# Staphylococcus aureus rpoZ (DNA-directed RNA polymerase subunit omega)

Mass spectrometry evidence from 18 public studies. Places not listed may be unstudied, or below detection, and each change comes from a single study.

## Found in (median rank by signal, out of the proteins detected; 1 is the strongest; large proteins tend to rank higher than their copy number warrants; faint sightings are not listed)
cultured cells | no. 320 of 1400 (17 studies, middle half 280 to 520)

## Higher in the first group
Staphylococcus aureus NCTC8325 cultures in Mueller-Hinton broth | stationary phase vs exponential phase | 2-fold (n=4)
cells of Staphylococcus aureus USA300 LAC grown in TSB | 16 h vs 3 h of growth | 1.7-fold (n=4)

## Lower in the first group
secreted proteins (TCA-precipitated culture supernatant) of Staphylococcus aureus USA300 LAC grown in TSB for 15 h | xdrA mutant vs wild type, stationary phase (15 h) | 2.4-fold (n=3)
ciprofloxacin-resistant Staphylococcus aureus (strain NCTC 8325 background) | A549 cell infection environment vs TSB medium | 3.5-fold (n=3)
ciprofloxacin-sensitive Staphylococcus aureus (strain NCTC 8325 background) | A549 cell infection environment vs TSB medium | 4.4-fold (n=3)
Staphylococcus aureus NCTC 8325 cultures in exponential growth phase | 3.13 µM I16 vs DMSO, exponential phase | 1.6-fold (n=3)
Staphylococcus aureus JE2 (MRSA) cultures grown on agar | growth on bovine serum vs growth on BHI | 5.5-fold (n=5)
Staphylococcus aureus JE2 (MRSA) cultures grown on agar | growth in milk vs growth on BHI | 18-fold (n=5)
Staphylococcus aureus JE2 (MRSA) cultures grown on agar | growth in milk vs growth on bovine serum | 3.1-fold (n=5)